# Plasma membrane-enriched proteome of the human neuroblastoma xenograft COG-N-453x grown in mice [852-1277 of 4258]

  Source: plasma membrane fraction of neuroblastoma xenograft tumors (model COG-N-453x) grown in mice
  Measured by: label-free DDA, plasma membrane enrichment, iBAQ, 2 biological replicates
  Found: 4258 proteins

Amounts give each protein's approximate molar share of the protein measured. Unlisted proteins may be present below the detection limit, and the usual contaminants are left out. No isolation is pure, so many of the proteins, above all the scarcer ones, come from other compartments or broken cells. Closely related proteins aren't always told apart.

| gene name | abundance (%) | found in |
| --- | --- | --- |
| ADD1 | 0.017 | 2/2 |
| PODXL | 0.016 | 2/2 |
| AP2S1 | 0.016 | 2/2 |
| HMOX1 | 0.016 | 2/2 |
| HPRT1 | 0.016 | 2/2 |
| SPNS1 | 0.016 | 2/2 |
| BAX | 0.016 | 2/2 |
| SLC35F6 | 0.016 | 2/2 |
| BET1 | 0.016 | 2/2 |
| RPS3A | 0.016 | 2/2 |
| ADH5 | 0.016 | 2/2 |
| LCLAT1 | 0.016 | 2/2 |
| ANK2 | 0.016 | 2/2 |
| SSB | 0.016 | 2/2 |
| ORMDL1 | 0.016 | 2/2 |
| LPCAT1 | 0.016 | 2/2 |
| ANP32E | 0.016 | 2/2 |
| EIF3I | 0.016 | 2/2 |
| ALDH7A1 | 0.016 | 2/2 |
| DBI | 0.016 | 2/2 |
| PVR | 0.016 | 2/2 |
| NDUFB9 | 0.016 | 2/2 |
| STX6 | 0.016 | 2/2 |
| TP53I11 | 0.016 | 2/2 |
| CD276 | 0.016 | 2/2 |
| DDR2 | 0.016 | 2/2 |
| TSPAN13 | 0.016 | 2/2 |
| APP | 0.016 | 2/2 |
| TMPO | 0.016 | 2/2 |
| PSME1 | 0.016 | 2/2 |
| SLC38A1 | 0.016 | 2/2 |
| STX5 | 0.016 | 2/2 |
| BCL2L13 | 0.016 | 2/2 |
| GPC6 | 0.016 | 2/2 |
| SLIRP | 0.016 | 2/2 |
| PRNP | 0.016 | 2/2 |
| SNAP23 | 0.016 | 2/2 |
| PACC1 | 0.015 | 2/2 |
| RAB39A | 0.015 | 2/2 |
| SVIP | 0.015 | 2/2 |
| CTSD | 0.015 | 2/2 |
| NDUFA9 | 0.015 | 2/2 |
| ARFRP1 | 0.015 | 2/2 |
| SLC7A1 | 0.015 | 2/2 |
| FAM20B | 0.015 | 2/2 |
| NSDHL | 0.015 | 2/2 |
| B2M | 0.015 | 2/2 |
| PSMA2 | 0.015 | 2/2 |
| RARS1 | 0.015 | 2/2 |
| TMUB1 | 0.015 | 2/2 |
| DDX1 | 0.015 | 2/2 |
| RAB39B | 0.015 | 2/2 |
| HDGF | 0.015 | 2/2 |
| VPS35 | 0.015 | 2/2 |
| SLC39A9 | 0.015 | 2/2 |
| HSPB1 | 0.015 | 2/2 |
| CBX3 | 0.015 | 2/2 |
| ADD2 | 0.015 | 2/2 |
| EFNB1 | 0.015 | 2/2 |
| PYCR1 | 0.015 | 2/2 |
| SDC1 | 0.015 | 2/2 |
| TMEM167A | 0.015 | 2/2 |
| PRXL2A | 0.015 | 2/2 |
| CLPTM1L | 0.015 | 2/2 |
| PAM16 | 0.015 | 2/2 |
| SEC61G | 0.015 | 2/2 |
| PLGRKT | 0.015 | 2/2 |
| MYH10 | 0.015 | 2/2 |
| CAMLG | 0.015 | 2/2 |
| PRPH | 0.015 | 2/2 |
| NSG2 | 0.015 | 2/2 |
| VGF | 0.015 | 2/2 |
| TMEM132E | 0.015 | 2/2 |
| GPX7 | 0.015 | 2/2 |
| ALK | 0.014 | 2/2 |
| PPA1 | 0.014 | 2/2 |
| LBR | 0.014 | 2/2 |
| HCCS | 0.014 | 2/2 |
| UQCC2 | 0.014 | 2/2 |
| RAB24 | 0.014 | 2/2 |
| CDK5 | 0.014 | 2/2 |
| STX10 | 0.014 | 2/2 |
| RPS24 | 0.014 | 2/2 |
| ELOVL5 | 0.014 | 2/2 |
| LRPPRC | 0.014 | 2/2 |
| PDCD6IP | 0.014 | 2/2 |
| HNRNPA0 | 0.014 | 2/2 |
| SCRIB | 0.014 | 2/2 |
| EIF6 | 0.014 | 2/2 |
| MSMO1 | 0.014 | 2/2 |
| RTN3 | 0.014 | 2/2 |
| SLC5A6 | 0.014 | 2/2 |
| TIMM10 | 0.014 | 2/2 |
| DDRGK1 | 0.014 | 2/2 |
| CSNK2A1/CSNK2A3 | 0.014 | 2/2 |
| SRC | 0.014 | 2/2 |
| PPT1 | 0.014 | 2/2 |
| RPS7 | 0.014 | 2/2 |
| PGD | 0.014 | 2/2 |
| MFF | 0.014 | 2/2 |
| UBTD2 | 0.014 | 2/2 |
| CSE1L | 0.014 | 2/2 |
| RPS21 | 0.014 | 2/2 |
| MAPRE1 | 0.014 | 2/2 |
| MTPN | 0.014 | 2/2 |
| DNAJA2 | 0.014 | 2/2 |
| EIF1 | 0.014 | 2/2 |
| DCTN2 | 0.014 | 2/2 |
| LRRC8A | 0.014 | 2/2 |
| UFSP2 | 0.014 | 2/2 |
| PRPF19 | 0.014 | 2/2 |
| CPE | 0.014 | 2/2 |
| LMNB1 | 0.014 | 2/2 |
| MICOS13 | 0.014 | 2/2 |
| ATIC | 0.013 | 2/2 |
| LMAN2L | 0.013 | 2/2 |
| CNNM3 | 0.013 | 2/2 |
| PSMC2 | 0.013 | 2/2 |
| SYNGR2 | 0.013 | 2/2 |
| QDPR | 0.013 | 2/2 |
| ARF6 | 0.013 | 2/2 |
| SFT2D3 | 0.013 | 2/2 |
| CHMP6 | 0.013 | 2/2 |
| CDC37 | 0.013 | 2/2 |
| EIF2S1 | 0.013 | 2/2 |
| STXBP3 | 0.013 | 2/2 |
| VAMP8 | 0.013 | 2/2 |
| ACO2 | 0.013 | 2/2 |
| ITPR1 | 0.013 | 2/2 |
| PRDX5 | 0.013 | 2/2 |
| MBLAC2 | 0.013 | 2/2 |
| DCTPP1 | 0.013 | 2/2 |
| MT-CO3 | 0.013 | 2/2 |
| PIGX | 0.013 | 2/2 |
| SSBP1 | 0.013 | 2/2 |
| ALDOC | 0.013 | 2/2 |
| NEDD8 | 0.013 | 2/2 |
| IQGAP1 | 0.013 | 2/2 |
| TMEM115 | 0.013 | 2/2 |
| LRP1 | 0.013 | 2/2 |
| YIPF3 | 0.013 | 2/2 |
| CDC42SE2 | 0.013 | 2/2 |
| SLC39A6 | 0.013 | 2/2 |
| MOGS | 0.012 | 2/2 |
| ARPC1A | 0.012 | 2/2 |
| NOMO2/NOMO3 | 0.012 | 2/2 |
| NDUFAB1 | 0.012 | 2/2 |
| ABHD17B | 0.012 | 2/2 |
| KHDRBS1 | 0.012 | 2/2 |
| RPS2 | 0.012 | 2/2 |
| QSOX2 | 0.012 | 2/2 |
| FAIM2 | 0.012 | 2/2 |
| DYNLRB1 | 0.012 | 2/2 |
| AUP1 | 0.012 | 2/2 |
| SEPTIN9 | 0.012 | 2/2 |
| COX17 | 0.012 | 1/2 |
| FKBP2 | 0.012 | 2/2 |
| RRAS2 | 0.012 | 2/2 |
| STX8 | 0.012 | 2/2 |
| TSPAN3 | 0.012 | 2/2 |
| IGFBP2 | 0.012 | 2/2 |
| TMED5 | 0.012 | 2/2 |
| DARS1 | 0.012 | 2/2 |
| PFDN5 | 0.012 | 2/2 |
| SFXN3 | 0.012 | 2/2 |
| PSMD11 | 0.012 | 2/2 |
| TIMM17B | 0.012 | 2/2 |
| SLC9A6 | 0.012 | 2/2 |
| ATP2C1 | 0.012 | 2/2 |
| TOMM20 | 0.012 | 2/2 |
| RAP2B | 0.012 | 2/2 |
| PSMC1 | 0.012 | 2/2 |
| KIF5B | 0.012 | 2/2 |
| PSMC4 | 0.012 | 2/2 |
| YIF1A | 0.012 | 2/2 |
| VANGL2 | 0.012 | 2/2 |
| PLD3 | 0.012 | 2/2 |
| STRA6 | 0.012 | 2/2 |
| RUFY3 | 0.012 | 2/2 |
| TBL2 | 0.012 | 2/2 |
| ATP6V1C1 | 0.012 | 2/2 |
| GALNT2 | 0.012 | 2/2 |
| CACNA2D2 | 0.012 | 2/2 |
| NUP62 | 0.012 | 2/2 |
| TXNL1 | 0.012 | 2/2 |
| RAP2A | 0.012 | 2/2 |
| MTHFD1 | 0.012 | 2/2 |
| CLINT1 | 0.012 | 2/2 |
| MPZ | 0.011 | 2/2 |
| UBA2 | 0.011 | 2/2 |
| EPB41L1 | 0.011 | 2/2 |
| CAVIN1 | 0.011 | 2/2 |
| HIGD1A | 0.011 | 2/2 |
| CLGN | 0.011 | 2/2 |
| PRPS1 | 0.011 | 2/2 |
| CSRP1 | 0.011 | 2/2 |
| TMOD1 | 0.011 | 2/2 |
| ACOT7 | 0.011 | 2/2 |
| GPX4 | 0.011 | 2/2 |
| SPTA1 | 0.011 | 2/2 |
| SLC25A24 | 0.011 | 2/2 |
| COX6C | 0.011 | 2/2 |
| PTDSS2 | 0.011 | 2/2 |
| TM9SF1 | 0.011 | 2/2 |
| PSMD1 | 0.011 | 2/2 |
| PA2G4 | 0.011 | 2/2 |
| TMEM128 | 0.011 | 2/2 |
| ANXA5 | 0.011 | 2/2 |
| TMEM109 | 0.011 | 1/2 |
| ATP6V1H | 0.011 | 2/2 |
| GNPDA1 | 0.011 | 2/2 |
| STRAP | 0.011 | 2/2 |
| FLNA | 0.011 | 2/2 |
| TDRKH | 0.011 | 2/2 |
| POR | 0.011 | 2/2 |
| RAB4A | 0.011 | 2/2 |
| PDHA1 | 0.011 | 2/2 |
| ACSL1 | 0.011 | 2/2 |
| UBXN4 | 0.011 | 2/2 |
| DDX5 | 0.011 | 2/2 |
| SDF4 | 0.011 | 2/2 |
| DERL2 | 0.011 | 2/2 |
| PNP | 0.011 | 2/2 |
| TPI1 | 0.011 | 2/2 |
| RBBP7 | 0.011 | 2/2 |
| ICAM2 | 0.011 | 2/2 |
| TLN1 | 0.011 | 2/2 |
| IGFBPL1 | 0.011 | 2/2 |
| CDO1 | 0.011 | 2/2 |
| TALDO1 | 0.011 | 2/2 |
| MSN | 0.011 | 2/2 |
| CNRIP1 | 0.011 | 2/2 |
| HNRNPC | 0.011 | 2/2 |
| FMNL2 | 0.011 | 2/2 |
| SLCO3A1 | 0.011 | 2/2 |
| PSMD13 | 0.01 | 2/2 |
| LPAR1 | 0.01 | 2/2 |
| BPNT2 | 0.01 | 2/2 |
| SERINC1 | 0.01 | 2/2 |
| CNTNAP1 | 0.01 | 2/2 |
| ORMDL3 | 0.01 | 2/2 |
| OXSR1 | 0.01 | 2/2 |
| VKORC1L1 | 0.01 | 2/2 |
| VPS28 | 0.01 | 2/2 |
| NUMA1 | 0.01 | 2/2 |
| DNAJC13 | 0.01 | 2/2 |
| NDUFAF3 | 0.01 | 2/2 |
| PFDN1 | 0.01 | 2/2 |
| STMN3 | 0.01 | 2/2 |
| EFNA5 | 0.01 | 2/2 |
| PI4K2A | 0.01 | 2/2 |
| LPIN1 | 0.01 | 2/2 |
| TMX4 | 0.01 | 2/2 |
| ARPC5 | 0.01 | 2/2 |
| EPHB2 | 0.01 | 2/2 |
| NAPB | 0.01 | 2/2 |
| SFT2D2 | 0.01 | 2/2 |
| B3GAT3 | 0.01 | 2/2 |
| MAP1LC3B/MAP1LC3B2 | 0.01 | 2/2 |
| RPS26/RPS26P11 | 0.01 | 2/2 |
| SCFD1 | 0.0099 | 2/2 |
| ATAD3A | 0.0099 | 2/2 |
| TMX3 | 0.0099 | 2/2 |
| EPRS1 | 0.0099 | 2/2 |
| LRRC4B | 0.0099 | 2/2 |
| TUBG1/TUBG2 | 0.0099 | 2/2 |
| TMEM9 | 0.0099 | 2/2 |
| CYRIB | 0.0098 | 2/2 |
| PLXNA1 | 0.0098 | 2/2 |
| SLC25A22 | 0.0097 | 2/2 |
| NUDC | 0.0097 | 2/2 |
| FKBP10 | 0.0097 | 2/2 |
| PTP4A1 | 0.0097 | 2/2 |
| GTF2I | 0.0097 | 2/2 |
| BTF3 | 0.0097 | 2/2 |
| DCAKD | 0.0097 | 2/2 |
| SV2A | 0.0097 | 2/2 |
| SPTLC2 | 0.0097 | 2/2 |
| PSMD4 | 0.0097 | 2/2 |
| KIF21A | 0.0096 | 2/2 |
| ACAA2 | 0.0096 | 2/2 |
| UQCC1 | 0.0096 | 2/2 |
| CERS6 | 0.0096 | 2/2 |
| LSM2 | 0.0096 | 2/2 |
| PSEN1 | 0.0096 | 2/2 |
| AIMP2 | 0.0096 | 2/2 |
| TPD52L2 | 0.0096 | 2/2 |
| CDH13 | 0.0095 | 2/2 |
| PSME2 | 0.0095 | 2/2 |
| NGFR | 0.0095 | 2/2 |
| ALG2 | 0.0095 | 2/2 |
| PRKDC | 0.0095 | 2/2 |
| PSMD2 | 0.0094 | 2/2 |
| MRPS17 | 0.0094 | 2/2 |
| PFKM | 0.0094 | 2/2 |
| RABAC1 | 0.0094 | 2/2 |
| BUB3 | 0.0094 | 2/2 |
| VKORC1 | 0.0094 | 2/2 |
| RNF150 | 0.0094 | 2/2 |
| ABI2 | 0.0094 | 2/2 |
| EPB42 | 0.0094 | 2/2 |
| PITPNB | 0.0093 | 2/2 |
| YIPF6 | 0.0093 | 2/2 |
| TMEM222 | 0.0093 | 2/2 |
| LRPAP1 | 0.0093 | 2/2 |
| SNX3 | 0.0093 | 2/2 |
| SMAP | 0.0093 | 2/2 |
| PDAP1 | 0.0093 | 2/2 |
| RHEB | 0.0092 | 2/2 |
| TBCB | 0.0092 | 2/2 |
| VAMP4 | 0.0092 | 2/2 |
| CNPY4 | 0.0092 | 2/2 |
| HNRNPM | 0.0092 | 2/2 |
| LGALS3 | 0.0092 | 2/2 |
| SMIM20 | 0.0091 | 2/2 |
| PSMB7 | 0.0091 | 2/2 |
| RAB6B | 0.0091 | 2/2 |
| CYBB | 0.0091 | 2/2 |
| ALB | 0.0091 | 2/2 |
| PIGK | 0.0091 | 2/2 |
| WDFY1 | 0.009 | 2/2 |
| FABP4 | 0.009 | 2/2 |
| PIP4P2 | 0.009 | 2/2 |
| MARCHF5 | 0.0089 | 2/2 |
| CBR1 | 0.0089 | 2/2 |
| EHD1 | 0.0089 | 2/2 |
| NPTN | 0.0089 | 2/2 |
| ACLY | 0.0089 | 2/2 |
| SYNGR1 | 0.0089 | 2/2 |
| CRELD1 | 0.0089 | 2/2 |
| EIF2S3 | 0.0089 | 2/2 |
| PODXL2 | 0.0088 | 2/2 |
| RNF5 | 0.0088 | 2/2 |
| SLITRK6 | 0.0088 | 2/2 |
| FADS2 | 0.0088 | 2/2 |
| SQSTM1 | 0.0088 | 2/2 |
| NDUFAF2 | 0.0088 | 2/2 |
| RAB6D | 0.0087 | 2/2 |
| S100A11 | 0.0087 | 2/2 |
| SEL1L | 0.0087 | 2/2 |
| LSS | 0.0087 | 2/2 |
| PFDN2 | 0.0087 | 2/2 |
| LARS1 | 0.0087 | 2/2 |
| RPL37A | 0.0086 | 2/2 |
| ODR4 | 0.0086 | 2/2 |
| MYDGF | 0.0086 | 2/2 |
| ESYT2 | 0.0086 | 2/2 |
| CFL2 | 0.0086 | 2/2 |
| PSME3 | 0.0085 | 2/2 |
| DDX39A | 0.0085 | 2/2 |
| CAPNS1 | 0.0085 | 2/2 |
| TIMM8A | 0.0085 | 2/2 |
| RPS10/RPS10P5 | 0.0085 | 2/2 |
| THSD7A | 0.0085 | 2/2 |
| PTGFRN | 0.0085 | 2/2 |
| ABHD12 | 0.0085 | 2/2 |
| PCDH1 | 0.0085 | 2/2 |
| TSPAN9 | 0.0085 | 2/2 |
| ATXN10 | 0.0084 | 2/2 |
| PSMD12 | 0.0084 | 2/2 |
| RAB8B | 0.0084 | 2/2 |
| SAE1 | 0.0084 | 2/2 |
| ACAD9 | 0.0084 | 2/2 |
| ESD | 0.0084 | 2/2 |
| FGG | 0.0084 | 2/2 |
| CLCN7 | 0.0084 | 2/2 |
| RTCB | 0.0084 | 2/2 |
| FYCO1 | 0.0083 | 2/2 |
| AIMP1 | 0.0083 | 2/2 |
| IGLON5 | 0.0083 | 2/2 |
| PSMD6 | 0.0083 | 2/2 |
| LANCL1 | 0.0083 | 2/2 |
| FH | 0.0083 | 2/2 |
| SCG2 | 0.0083 | 2/2 |
| HACD2 | 0.0083 | 2/2 |
| CD44 | 0.0083 | 2/2 |
| COPB1 | 0.0083 | 2/2 |
| PSMD3 | 0.0082 | 2/2 |
| GPR107 | 0.0082 | 2/2 |
| FAM219A | 0.0082 | 2/2 |
| ATP2B4 | 0.0082 | 2/2 |
| CLIC1 | 0.0082 | 2/2 |
| TFG | 0.0082 | 2/2 |
| GPX1 | 0.0081 | 2/2 |
| CAT | 0.0081 | 2/2 |
| ANXA1 | 0.0081 | 2/2 |
| MIA3 | 0.0081 | 2/2 |
| ALG11 | 0.0081 | 2/2 |
| SLC29A1 | 0.0081 | 2/2 |
| ATP11A | 0.008 | 2/2 |
| FAM177A1 | 0.008 | 2/2 |
| GET1 | 0.008 | 2/2 |
| ERH | 0.008 | 2/2 |
| CLN6 | 0.008 | 2/2 |
| ILF3 | 0.008 | 2/2 |
| PCDHGC3 | 0.008 | 2/2 |
| GMFB | 0.008 | 2/2 |
| MTCL3 | 0.0079 | 2/2 |
| NDRG4 | 0.0079 | 2/2 |
| TXNDC15 | 0.0079 | 2/2 |
| TSPAN18 | 0.0079 | 1/2 |
| TMEM41B | 0.0079 | 2/2 |
| NRP2 | 0.0079 | 2/2 |
| CDK6 | 0.0079 | 2/2 |
| UBAC2 | 0.0078 | 2/2 |
| FBXL20 | 0.0078 | 2/2 |
| TMEM63B | 0.0078 | 2/2 |
| CHMP5 | 0.0078 | 2/2 |
| SUGT1 | 0.0077 | 2/2 |
| IARS1 | 0.0077 | 2/2 |
| PTP4A2 | 0.0077 | 2/2 |
| HSPA13 | 0.0077 | 2/2 |
| OLA1 | 0.0077 | 2/2 |
| TMEM70 | 0.0077 | 2/2 |
| EMC4 | 0.0077 | 2/2 |
| FDPS | 0.0077 | 2/2 |
| ARMC10 | 0.0077 | 2/2 |
| PAK2 | 0.0077 | 2/2 |
| C12orf57 | 0.0077 | 2/2 |
| CADM3 | 0.0076 | 2/2 |
| SLC25A10 | 0.0076 | 2/2 |
| TRAPPC3 | 0.0076 | 2/2 |
| MAGED2 | 0.0076 | 2/2 |
| BNIP1 | 0.0076 | 2/2 |
| RAB22A | 0.0076 | 2/2 |
| COPS8 | 0.0076 | 2/2 |